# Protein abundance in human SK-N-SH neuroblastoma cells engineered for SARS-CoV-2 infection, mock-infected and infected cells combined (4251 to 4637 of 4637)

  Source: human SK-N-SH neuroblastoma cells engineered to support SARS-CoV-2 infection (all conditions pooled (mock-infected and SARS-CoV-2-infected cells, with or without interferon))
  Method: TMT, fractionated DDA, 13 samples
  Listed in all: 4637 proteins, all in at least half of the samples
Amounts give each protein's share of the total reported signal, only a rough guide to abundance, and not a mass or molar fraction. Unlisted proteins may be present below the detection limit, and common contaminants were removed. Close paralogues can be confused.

CEMIP2 (Cell surface hyaluronidase CEMIP2): 6.6 ppm; NOL4L/NOL4 (Nucleolar protein 4-like): 6.6 ppm; MCEE (Methylmalonyl-CoA epimerase, mitochondrial): 6.6 ppm; TSC22D1/TSC22D2 (TSC22 domain family protein 1): 6.6 ppm; MLH1 (DNA mismatch repair protein Mlh1): 6.6 ppm; DCTN5 (Dynactin subunit 5): 6.6 ppm; IREB2 (Iron-responsive element-binding protein 2): 6.6 ppm; PCF11 (Pre-mRNA cleavage complex 2 protein Pcf11): 6.6 ppm; SETD1A (Histone-lysine N-methyltransferase SETD1A): 6.5 ppm; FCHSD1 (F-BAR and double SH3 domains protein 1): 6.5 ppm; C1orf122 (Uncharacterized protein C1orf122): 6.5 ppm; NFRKB (Nuclear factor related to kappa-B-binding protein): 6.5 ppm; DCAF7 (DDB1- and CUL4-associated factor 7): 6.4 ppm; RFK (Riboflavin kinase): 6.4 ppm; SCRN3 (Secernin-3): 6.4 ppm; PI4K2A (Phosphatidylinositol 4-kinase type 2-alpha): 6.4 ppm; HSCB (Iron-sulfur cluster co-chaperone protein HscB): 6.4 ppm; ARNT (Aryl hydrocarbon receptor nuclear translocator): 6.4 ppm; CDC40 (Pre-mRNA-processing factor 17): 6.4 ppm; MYO9A (Unconventional myosin-IXa): 6.3 ppm; BPGM (Bisphosphoglycerate mutase): 6.3 ppm; EXOC6B (Exocyst complex component 6B): 6.3 ppm; MAN1B1 (Endoplasmic reticulum mannosyl-oligosaccharide 1,2-alpha-mannosidase): 6.3 ppm; TRIM5 (Tripartite motif-containing protein 5): 6.3 ppm; KDM2B (Lysine-specific demethylase 2B): 6.2 ppm; TDP1 (Tyrosyl-DNA phosphodiesterase 1): 6.2 ppm.
ZNF24 (Zinc finger protein 24): 6.2 ppm; USP22 (Ubiquitin carboxyl-terminal hydrolase 22): 6.2 ppm; RBM5 (RNA-binding protein 5): 6.2 ppm; RAB12 (Ras-related protein Rab-12): 6.2 ppm; C17orf75 (Protein Njmu-R1): 6.2 ppm; UBE2Q1 (Ubiquitin-conjugating enzyme E2 Q1): 6.2 ppm; TOE1 (Target of EGR1 protein 1): 6.2 ppm; EXOC5 (Exocyst complex component 5): 6.1 ppm; CHGA (Chromogranin-A): 6.1 ppm; HERPUD1 (Homocysteine-responsive endoplasmic reticulum-resident ubiquitin-like domain member 1 protein): 6.1 ppm; GPR107 (Protein GPR107): 6.1 ppm; LYRM2 (LYR motif-containing protein 2): 6.1 ppm; DDX41 (Probable ATP-dependent RNA helicase DDX41): 6.1 ppm; UBP1 (Upstream-binding protein 1): 6 ppm; ERI3 (ERI1 exoribonuclease 3): 6 ppm; LEMD3 (Inner nuclear membrane protein Man1): 6 ppm; SETX (Probable helicase senataxin): 5.9 ppm; POLR2H (DNA-directed RNA polymerases I, II, and III subunit RPABC3): 5.9 ppm; FOCAD (Focadhesin): 5.9 ppm; EIF4EBP2 (Eukaryotic translation initiation factor 4E-binding protein 2): 5.9 ppm; IQGAP3 (Ras GTPase-activating-like protein IQGAP3): 5.9 ppm; NSMCE3 (Non-structural maintenance of chromosomes element 3 homolog): 5.9 ppm; LOXL2 (Lysyl oxidase homolog 2): 5.9 ppm; HSPA12A (Heat shock 70 kDa protein 12A): 5.9 ppm; MFGE8 (Lactadherin): 5.9 ppm; LBH (Protein LBH): 5.8 ppm.
GAN (Gigaxonin): 5.8 ppm; NDRG1 (Protein NDRG1): 5.8 ppm; PTPRE/PTPRA (Receptor-type tyrosine-protein phosphatase epsilon): 5.7 ppm; INPP5F (Phosphatidylinositide phosphatase SAC2): 5.7 ppm; MED4 (Mediator of RNA polymerase II transcription subunit 4): 5.7 ppm; GFER (FAD-linked sulfhydryl oxidase ALR): 5.7 ppm; GHDC (GH3 domain-containing protein): 5.7 ppm; EXOC2 (Exocyst complex component 2): 5.7 ppm; NCBP2AS2 (Protein NCBP2AS2): 5.7 ppm; NAV1 (Neuron navigator 1): 5.7 ppm; GABARAPL2 (Gamma-aminobutyric acid receptor-associated protein-like 2): 5.7 ppm; SUZ12 (Polycomb protein SUZ12): 5.6 ppm; TOR3A (Torsin-3A): 5.6 ppm; FRG1 (Protein FRG1): 5.6 ppm; EARS2 (Nondiscriminating glutamyl-tRNA synthetase EARS2, mitochondrial): 5.6 ppm; CHTF18 (Chromosome transmission fidelity protein 18 homolog): 5.6 ppm; TBC1D9B/TBC1D9 (TBC1 domain family member 9B): 5.6 ppm; NLE1 (Notchless protein homolog 1): 5.6 ppm; WDR75 (WD repeat-containing protein 75): 5.6 ppm; MPLKIP (M-phase-specific PLK1-interacting protein): 5.6 ppm; MTARC1 (Mitochondrial amidoxime-reducing component 1): 5.5 ppm; ARFGEF2 (Brefeldin A-inhibited guanine nucleotide-exchange protein 2): 5.5 ppm; ZNF143 (Zinc finger protein 143): 5.5 ppm; NSUN6 (tRNA (cytosine(72)-C(5))-methyltransferase NSUN6): 5.5 ppm; LPCAT2 (Lysophosphatidylcholine acyltransferase 2): 5.4 ppm; ANK1 (Ankyrin-1): 5.4 ppm.
RSBN1L (Lysine-specific demethylase RSBN1L): 5.4 ppm; BRMS1L (Breast cancer metastasis-suppressor 1-like protein): 5.4 ppm; SGF29 (SAGA-associated factor 29): 5.4 ppm; NT5C3A (Cytosolic 5'-nucleotidase 3A): 5.4 ppm; INTS6 (Integrator complex subunit 6): 5.4 ppm; USP36 (Ubiquitin carboxyl-terminal hydrolase 36): 5.4 ppm; SOD3 (Extracellular superoxide dismutase [Cu-Zn]): 5.4 ppm; ANKRD54 (Ankyrin repeat domain-containing protein 54): 5.4 ppm; TNFRSF10B (Tumor necrosis factor receptor superfamily member 10B): 5.3 ppm; MED10 (Mediator of RNA polymerase II transcription subunit 10): 5.3 ppm; RTF2 (Replication termination factor 2): 5.3 ppm; EP400 (E1A-binding protein p400): 5.3 ppm; RBMX2 (RNA-binding motif protein, X-linked 2): 5.3 ppm; GET4 (Golgi to ER traffic protein 4 homolog): 5.3 ppm; DAG1 (Dystroglycan 1): 5.3 ppm; LRRC8A (Volume-regulated anion channel subunit LRRC8A): 5.3 ppm; BUB1B (Mitotic checkpoint serine/threonine-protein kinase BUB1 beta): 5.2 ppm; ATXN7L3 (Ataxin-7-like protein 3): 5.2 ppm; TMEM201 (Transmembrane protein 201): 5.2 ppm; MIDEAS (Mitotic deacetylase-associated SANT domain protein): 5.2 ppm; SUOX (Sulfite oxidase, mitochondrial): 5.2 ppm; ZNF771 (Zinc finger protein 771): 5.2 ppm; HELZ (Probable helicase with zinc finger domain): 5.2 ppm; LDB1/LDB2 (LIM domain-binding protein 1): 5.2 ppm; QRSL1 (Glutamyl-tRNA(Gln) amidotransferase subunit A, mitochondrial): 5.1 ppm; HTT (Huntingtin): 5.1 ppm.
LRCH4 (Leucine-rich repeat and calponin homology domain-containing protein 4): 5.1 ppm; ZNF281 (Zinc finger protein 281): 5.1 ppm; HIGD1A/HIGD1C (HIG1 domain family member 1A, mitochondrial): 5.1 ppm; RASAL2 (Ras GTPase-activating protein nGAP): 5.1 ppm; EEFSEC (Selenocysteine-specific elongation factor): 5.1 ppm; CDK17/CDK18/CDK16 (Cyclin-dependent kinase 17): 5 ppm; ARAP1 (Arf-GAP with Rho-GAP domain, ANK repeat and PH domain-containing protein 1): 5 ppm; SASH1 (SAM and SH3 domain-containing protein 1): 5 ppm; TOP3A (DNA topoisomerase 3-alpha): 5 ppm; IPO8 (Importin-8): 4.9 ppm; CXXC1 (CXXC-type zinc finger protein 1): 4.9 ppm; LIMD1 (LIM domain-containing protein 1): 4.9 ppm; DTWD1 (tRNA-uridine aminocarboxypropyltransferase 1): 4.9 ppm; FOSL1 (Fos-related antigen 1): 4.9 ppm; POLR3C (DNA-directed RNA polymerase III subunit RPC3): 4.9 ppm; THOC5 (THO complex subunit 5): 4.9 ppm; WASHC2C (WASH complex subunit 2C): 4.9 ppm; ZSWIM8 (Zinc finger SWIM domain-containing protein 8): 4.9 ppm; EOGT (EGF domain-specific O-linked N-acetylglucosamine transferase): 4.8 ppm; PNISR (Arginine/serine-rich protein PNISR): 4.8 ppm; TCP11L1 (T-complex protein 11-like protein 1): 4.8 ppm; SCARF2 (Scavenger receptor class F member 2): 4.8 ppm; FAP (Prolyl endopeptidase FAP): 4.8 ppm; CRTC2 (CREB-regulated transcription coactivator 2): 4.8 ppm; MCU (Calcium uniporter protein, mitochondrial): 4.8 ppm; GPS2 (G protein pathway suppressor 2): 4.7 ppm.
FHAD1 (Forkhead-associated domain-containing protein 1): 4.7 ppm; ODR4 (Protein odr-4 homolog): 4.7 ppm; BLOC1S2 (Biogenesis of lysosome-related organelles complex 1 subunit 2): 4.7 ppm; DNAJB2 (DnaJ homolog subfamily B member 2): 4.7 ppm; CDC123 (Translation initiation factor eIF2 assembly protein): 4.7 ppm; MAU2 (MAU2 chromatid cohesion factor homolog): 4.7 ppm; SCRN2 (Secernin-2): 4.7 ppm; PLEKHM2 (Pleckstrin homology domain-containing family M member 2): 4.7 ppm; NUFIP1 (FMR1-interacting protein NUFIP1): 4.6 ppm; NOTCH3 (Neurogenic locus notch homolog protein 3): 4.6 ppm; ANKLE2 (Ankyrin repeat and LEM domain-containing protein 2): 4.6 ppm; TNRC6C (Trinucleotide repeat-containing gene 6C protein): 4.6 ppm; PKIA (cAMP-dependent protein kinase inhibitor alpha): 4.6 ppm; MYO9B (Unconventional myosin-IXb): 4.6 ppm; MORF4L1 (Mortality factor 4-like protein 1): 4.6 ppm; NFIB (Nuclear factor 1): 4.6 ppm; PLCXD3 (PI-PLC X domain-containing protein 3): 4.5 ppm; SMARCB1 (SWI/SNF-related matrix-associated actin-dependent regulator of chromatin subfamily B member 1): 4.5 ppm; TRAPPC8 (Trafficking protein particle complex subunit 8): 4.5 ppm; DDX28 (Probable ATP-dependent RNA helicase DDX28): 4.5 ppm; NOL12 (Nucleolar protein 12): 4.5 ppm; GSDMD (Gasdermin-D): 4.5 ppm; MARCHF5 (E3 ubiquitin-protein ligase MARCHF5): 4.5 ppm; ECSIT (Evolutionarily conserved signaling intermediate in Toll pathway, mitochondrial): 4.5 ppm; EIF4EBP1 (Eukaryotic translation initiation factor 4E-binding protein 1): 4.5 ppm; SMYD4 (Protein-lysine N-methyltransferase SMYD4): 4.5 ppm.
EPM2AIP1 (EPM2A-interacting protein 1): 4.5 ppm; ZMIZ1/ZMIZ2 (Zinc finger MIZ domain-containing protein 1): 4.4 ppm; HGH1 (Protein HGH1 homolog): 4.4 ppm; GATAD1 (GATA zinc finger domain-containing protein 1): 4.4 ppm; SPTLC2 (Serine palmitoyltransferase 2): 4.4 ppm; ZNF292 (Zinc finger protein 292): 4.4 ppm; GTF2H3 (General transcription factor IIH subunit 3): 4.4 ppm; DHX40 (Probable ATP-dependent RNA helicase DHX40): 4.4 ppm; NDUFB3 (NADH dehydrogenase [ubiquinone] 1 beta subcomplex subunit 3): 4.4 ppm; MTA3 (Metastasis-associated protein MTA3): 4.3 ppm; MICALL2 (MICAL-like protein 2): 4.3 ppm; PARG (Poly(ADP-ribose) glycohydrolase): 4.3 ppm; CCNK (Cyclin-K): 4.3 ppm; SLC2A1 (Solute carrier family 2, facilitated glucose transporter member 1): 4.3 ppm; ZFP91 (E3 ubiquitin-protein ligase ZFP91): 4.3 ppm; PDE4DIP (Myomegalin): 4.2 ppm; PPP1R12C (Protein phosphatase 1 regulatory subunit 12C): 4.2 ppm; CUL7 (Cullin-7): 4.1 ppm; LAYN (Layilin): 4.1 ppm; HMMR (Hyaluronan mediated motility receptor): 4.1 ppm; ALDH3A2 (Aldehyde dehydrogenase family 3 member A2): 4.1 ppm; SENP1 (Sentrin-specific protease 1): 4.1 ppm; IFIT3 (Interferon-induced protein with tetratricopeptide repeats 3): 4.1 ppm; SNX18 (Sorting nexin-18): 4.1 ppm; APTX (Aprataxin): 4 ppm; EIF4E2 (Eukaryotic translation initiation factor 4E type 2): 4 ppm.
SETD2 (Histone-lysine N-methyltransferase SETD2): 4 ppm; NUP37 (Nucleoporin Nup37): 4 ppm; RALGAPB (Ral GTPase-activating protein subunit beta): 4 ppm; MON1B (Vacuolar fusion protein MON1 homolog B): 4 ppm; RDH11 (Retinol dehydrogenase 11): 4 ppm; PPP2R5C (Serine/threonine-protein phosphatase 2A 56 kDa regulatory subunit gamma isoform): 4 ppm; MED8 (Mediator of RNA polymerase II transcription subunit 8): 4 ppm; LTBP2 (Latent-transforming growth factor beta-binding protein 2): 4 ppm; PANK4 (4'-phosphopantetheine phosphatase): 4 ppm; NFATC2IP (NFATC2-interacting protein): 3.9 ppm; RAC3 (Ras-related C3 botulinum toxin substrate 3): 3.9 ppm; NAXD (ATP-dependent (S)-NAD(P)H-hydrate dehydratase): 3.9 ppm; PIBF1 (Progesterone-induced-blocking factor 1): 3.9 ppm; RABEPK (Rab9 effector protein with kelch motifs): 3.9 ppm; HIRIP3 (HIRA-interacting protein 3): 3.9 ppm; TUT1 (Speckle targeted PIP5K1A-regulated poly(A) polymerase): 3.9 ppm; GCH1 (GTP cyclohydrolase 1): 3.9 ppm; YAF2 (YY1-associated factor 2): 3.9 ppm; MED14 (Mediator of RNA polymerase II transcription subunit 14): 3.9 ppm; MAEA (E3 ubiquitin-protein transferase MAEA): 3.8 ppm; TIMELESS (Protein timeless homolog): 3.8 ppm; NTHL1 (Endonuclease III-like protein 1): 3.8 ppm; MEN1 (Menin): 3.8 ppm; ZBTB38 (Zinc finger and BTB domain-containing protein 38): 3.8 ppm; TSSK1B (Testis-specific serine/threonine-protein kinase 1): 3.8 ppm; HGF (Hepatocyte growth factor): 3.7 ppm.
TBL1X/TBL1Y (F-box-like/WD repeat-containing protein TBL1X): 3.7 ppm; BLOC1S5 (Biogenesis of lysosome-related organelles complex 1 subunit 5): 3.7 ppm; TRIM33 (E3 ubiquitin-protein ligase TRIM33): 3.7 ppm; TNIP1 (TNFAIP3-interacting protein 1): 3.7 ppm; UGGT2 (UDP-glucose:glycoprotein glucosyltransferase 2): 3.7 ppm; COQ6 (Ubiquinone biosynthesis monooxygenase COQ6, mitochondrial): 3.6 ppm; GLT8D2 (Glycosyltransferase 8 domain-containing protein 2): 3.6 ppm; CHAF1A (Chromatin assembly factor 1 subunit A): 3.6 ppm; JAM3 (Junctional adhesion molecule C): 3.5 ppm; CCDC82 (Coiled-coil domain-containing protein 82): 3.5 ppm; AKAP17A (A-kinase anchor protein 17A): 3.5 ppm; OPA3 (Optic atrophy 3 protein): 3.5 ppm; FBXL15 (F-box/LRR-repeat protein 15): 3.5 ppm; UBR2 (E3 ubiquitin-protein ligase UBR2): 3.5 ppm; SENP3 (Sentrin-specific protease 3): 3.5 ppm; DUS2 (tRNA-dihydrouridine(20) synthase [NAD(P)+]-like): 3.5 ppm; MPP1 (55 kDa erythrocyte membrane protein): 3.3 ppm; GOLGA1 (Golgin subfamily A member 1): 3.3 ppm; ZFYVE16 (Zinc finger FYVE domain-containing protein 16): 3.3 ppm; RDH13 (Retinol dehydrogenase 13): 3.3 ppm; CHPF2 (Chondroitin sulfate glucuronyltransferase): 3.3 ppm; NBAS (NBAS subunit of NRZ tethering complex): 3.3 ppm; NCK2 (Cytoplasmic protein NCK2): 3.2 ppm; UIMC1 (BRCA1-A complex subunit RAP80): 3.2 ppm; RFX5 (DNA-binding protein RFX5): 3.2 ppm; TP53BP2 (Apoptosis-stimulating of p53 protein 2): 3.2 ppm.
CKAP2 (Cytoskeleton-associated protein 2): 3.2 ppm; KATNB1 (Katanin p80 WD40 repeat-containing subunit B1): 3.2 ppm; RCHY1 (RING finger and CHY zinc finger domain-containing protein 1): 3.2 ppm; PNKD (Probable thioesterase PNKD): 3.2 ppm; MVK (Mevalonate kinase): 3.2 ppm; FARP1 (FERM, ARHGEF and pleckstrin domain-containing protein 1): 3.1 ppm; LCMT2 (tRNA wybutosine-synthesizing protein 4): 3.1 ppm; PIAS1 (E3 SUMO-protein ligase PIAS1): 3.1 ppm; SNX4 (Sorting nexin-4): 3.1 ppm; CASP6 (Caspase-6): 3.1 ppm; COMMD8 (COMM domain-containing protein 8): 3.1 ppm; VAV2 (Guanine nucleotide exchange factor VAV2): 3.1 ppm; DCAF1 (DDB1- and CUL4-associated factor 1): 3.1 ppm; IRF3 (Interferon regulatory factor 3): 3.1 ppm; SLC35E1 (Solute carrier family 35 member E1): 3.1 ppm; RGL2 (Ral guanine nucleotide dissociation stimulator-like 2): 3 ppm; RP9 (Retinitis pigmentosa 9 protein): 3 ppm; WDR19 (WD repeat-containing protein 19): 3 ppm; GTPBP10 (GTP-binding protein 10): 3 ppm; ZNF217 (Zinc finger protein 217): 3 ppm; LRCH2 (Leucine-rich repeat and calponin homology domain-containing protein 2): 3 ppm; ZNF691 (Zinc finger protein 691): 3 ppm; CDC25B (M-phase inducer phosphatase 2): 2.9 ppm; SLMAP (Sarcolemmal membrane-associated protein): 2.9 ppm; NFX1 (Transcriptional repressor NF-X1): 2.9 ppm; ZC3H6 (Zinc finger CCCH domain-containing protein 6): 2.9 ppm.
MPHOSPH8 (M-phase phosphoprotein 8): 2.9 ppm; SUGP1 (SURP and G-patch domain-containing protein 1): 2.9 ppm; RELL1 (RELT-like protein 1): 2.9 ppm; ZNF84 (Zinc finger protein 84): 2.9 ppm; TRMT61B (tRNA (adenine(58)-N(1))-methyltransferase, mitochondrial): 2.8 ppm; ZNF175 (Zinc finger protein 175): 2.8 ppm; CAVIN2 (Caveolae-associated protein 2): 2.8 ppm; MRM2 (rRNA methyltransferase 2, mitochondrial): 2.8 ppm; POP4 (Ribonuclease P protein subunit p29): 2.8 ppm; CARD19 (Caspase recruitment domain-containing protein 19): 2.8 ppm; HSF1 (Heat shock factor protein 1): 2.8 ppm; SLC44A1 (Choline transporter-like protein 1): 2.8 ppm; RC3H1 (Roquin-1): 2.7 ppm; ITPRID2 (Protein ITPRID2): 2.7 ppm; DCN (Decorin): 2.7 ppm; TTC5 (Tetratricopeptide repeat protein 5): 2.7 ppm; NKTR (NK-tumor recognition protein): 2.7 ppm; EML1 (Echinoderm microtubule-associated protein-like 1): 2.7 ppm; ATXN7 (Ataxin-7): 2.6 ppm; ZBTB8OS (Protein archease): 2.6 ppm; SH3PXD2A (SH3 and PX domain-containing protein 2A): 2.6 ppm; PRR14L (Protein PRR14L): 2.6 ppm; TTI2 (TELO2-interacting protein 2): 2.6 ppm; ZNF776 (Zinc finger protein 776): 2.6 ppm; HERC1 (Probable E3 ubiquitin-protein ligase HERC1): 2.6 ppm; ATAD2 (ATPase family AAA domain-containing protein 2): 2.6 ppm.
CEP290 (Centrosomal protein of 290 kDa): 2.6 ppm; ZNHIT2 (Zinc finger HIT domain-containing protein 2): 2.5 ppm; MTMR3 (Phosphatidylinositol-3,5-bisphosphate 3-phosphatase MTMR3): 2.5 ppm; JPH2 (Junctophilin-2): 2.5 ppm; SMG9 (Nonsense-mediated mRNA decay factor SMG9): 2.5 ppm; PRPF38B (Pre-mRNA-splicing factor 38B): 2.5 ppm; L3MBTL3 (Lethal(3)malignant brain tumor-like protein 3): 2.5 ppm; TNRC6B (Trinucleotide repeat-containing gene 6B protein): 2.5 ppm; METTL26 (Methyltransferase-like 26): 2.4 ppm; SH2B1 (SH2B adapter protein 1): 2.4 ppm; ABCB7 (Iron-sulfur clusters transporter ABCB7, mitochondrial): 2.3 ppm; VTI1A (Vesicle transport through interaction with t-SNAREs homolog 1A): 2.3 ppm; SFXN2 (Sideroflexin-2): 2.3 ppm; MIOS (GATOR2 complex protein MIOS): 2.3 ppm; CBX4 (E3 SUMO-protein ligase CBX4): 2.3 ppm; MGME1 (Mitochondrial genome maintenance exonuclease 1): 2.3 ppm; DDX59 (Probable ATP-dependent RNA helicase DDX59): 2.3 ppm; ZNRF2 (E3 ubiquitin-protein ligase ZNRF2): 2.3 ppm; MCAM (Cell surface glycoprotein MUC18): 2.3 ppm; CHD3 (Chromodomain helicase DNA binding protein 3): 2.3 ppm; CCDC117 (Coiled-coil domain-containing protein 117): 2.3 ppm; FAM171A1 (Protein FAM171A1): 2.1 ppm; UTP15 (U3 small nucleolar RNA-associated protein 15 homolog): 2.1 ppm; ATM (Serine-protein kinase ATM): 2.1 ppm; LTBP1 (Latent-transforming growth factor beta-binding protein 1): 2.1 ppm; CDKN2A/CDKN2B (Cyclin-dependent kinase inhibitor 2A): 2.1 ppm.
ARL6IP5 (PRA1 family protein 3): 2.1 ppm; PPP4C (Serine/threonine-protein phosphatase 4 catalytic subunit): 2.1 ppm; ARID2 (AT-rich interactive domain-containing protein 2): 2.1 ppm; EZH2 (Histone-lysine N-methyltransferase EZH2): 2 ppm; KCTD9 (BTB/POZ domain-containing protein KCTD9): 2 ppm; SELENON (Selenoprotein N): 2 ppm; CLP1 (Polyribonucleotide 5'-hydroxyl-kinase Clp1): 2 ppm; EGFL7 (Epidermal growth factor-like protein 7): 2 ppm; PDPK1/PDPK2P (3-phosphoinositide-dependent protein kinase 1): 1.9 ppm; RBM7 (RNA-binding protein 7): 1.9 ppm; ETV6 (Transcription factor ETV6): 1.9 ppm; ZNF664 (Zinc finger protein 664): 1.9 ppm; AP1S1 (AP-1 complex subunit sigma-1A): 1.9 ppm; NFKBIB (NF-kappa-B inhibitor beta): 1.9 ppm; PRKAG1 (5'-AMP-activated protein kinase subunit gamma-1): 1.9 ppm; CHM (Rab proteins geranylgeranyltransferase component A 1): 1.9 ppm; GSE1 (Genetic suppressor element 1): 1.8 ppm; QSOX1 (Sulfhydryl oxidase 1): 1.8 ppm; ZNF532 (Zinc finger protein 532): 1.8 ppm; IP6K1 (Inositol hexakisphosphate kinase 1): 1.8 ppm; RPAP1 (RNA polymerase II-associated protein 1): 1.8 ppm; CENPC (Centromere protein C): 1.8 ppm; MRGBP (MRG/MORF4L-binding protein): 1.7 ppm; PEAK1 (Inactive tyrosine-protein kinase PEAK1): 1.7 ppm; STARD7 (StAR-related lipid transfer protein 7, mitochondrial): 1.7 ppm; CSTF2T (Cleavage stimulation factor subunit 2 tau variant): 1.6 ppm.
ZNF358 (Zinc finger protein 358): 1.6 ppm; RPL39/RPL39P5 (Large ribosomal subunit protein eL39): 1.6 ppm; STK3 (Serine/threonine-protein kinase 3): 1.6 ppm; NMNAT1 (Nicotinamide/nicotinic acid mononucleotide adenylyltransferase 1): 1.6 ppm; LRRC20 (Leucine-rich repeat-containing protein 20): 1.5 ppm; LGALSL (Galectin-related protein): 1.5 ppm; MCM3AP (Germinal-center associated nuclear protein): 1.4 ppm; AMDHD2 (N-acetylglucosamine-6-phosphate deacetylase): 1.4 ppm; EPB41L2 (Band 4.1-like protein 2): 1.3 ppm; METTL16 (RNA N(6)-adenosine-methyltransferase METTL16): 1.3 ppm; TOM1L2 (TOM1-like protein 2): 1.3 ppm; RALBP1 (RalA-binding protein 1): 1.3 ppm; PFKFB3 (6-phosphofructo-2-kinase/fructose-2,6-bisphosphatase 3): 1.3 ppm; KXD1 (KxDL motif-containing protein 1): 1.3 ppm; SDCCAG8 (Serologically defined colon cancer antigen 8): 1.3 ppm; NEFH (Neurofilament heavy polypeptide): 1.2 ppm; NUP160 (Nuclear pore complex protein Nup160): 1.2 ppm; ANKRD11 (Ankyrin repeat domain-containing protein 11): 1.2 ppm; PLAUR (Urokinase plasminogen activator surface receptor): 1.2 ppm; ARMC8 (Armadillo repeat-containing protein 8): 1.1 ppm; MYL9 (Myosin regulatory light polypeptide 9): 1.1 ppm; ZMYM1 (Zinc finger MYM-type protein 1): 1.1 ppm; NOP9 (Nucleolar protein 9): 1 ppm; ACOX3 (Peroxisomal acyl-coenzyme A oxidase 3): 1 ppm; HPS6 (BLOC-2 complex member HPS6): 1 ppm; P3H4 (Endoplasmic reticulum protein SC65): 1 ppm.
SPDL1 (Protein Spindly): 1 ppm; PPP6R2 (Serine/threonine-protein phosphatase 6 regulatory subunit 2): 1 ppm; ABHD16A (Phosphatidylserine lipase ABHD16A): 0.96 ppm; TONSL (Tonsoku-like protein): 0.96 ppm; RAB3D (Ras-related protein Rab-3D): 0.92 ppm; APBB2 (Amyloid beta precursor protein binding family B member 2): 0.9 ppm; CEP55 (Centrosomal protein of 55 kDa): 0.9 ppm; NUSAP1 (Nucleolar and spindle-associated protein 1): 0.88 ppm; ZNF516 (Zinc finger protein 516): 0.84 ppm; METTL15 (12S rRNA N(4)-cytidine methyltransferase METTL15): 0.8 ppm; YIPF6 (Protein YIPF6): 0.77 ppm; RBSN (Rabenosyn-5): 0.76 ppm; DPYD (Dihydropyrimidine dehydrogenase [NADP(+)]): 0.66 ppm; ABHD5 (1-acylglycerol-3-phosphate O-acyltransferase ABHD5): 0.59 ppm; GRPEL2 (GrpE protein homolog 2, mitochondrial): 0.58 ppm; MAGEB2 (Melanoma-associated antigen B2): 0.5 ppm; KIAA2013 (Uncharacterized protein KIAA2013): 0.42 ppm; FRMD4A (FERM domain-containing protein 4A): 0.4 ppm; INTS10 (Integrator complex subunit 10): 0.37 ppm; P3H2 (Prolyl 3-hydroxylase 2): 0.32 ppm; CCDC102A (Coiled-coil domain-containing protein 102A): 0.29 ppm; RHBDF2 (Inactive rhomboid protein 2): 0.11 ppm; PGM2L1 (Glucose 1,6-bisphosphate synthase): 0.039 ppm.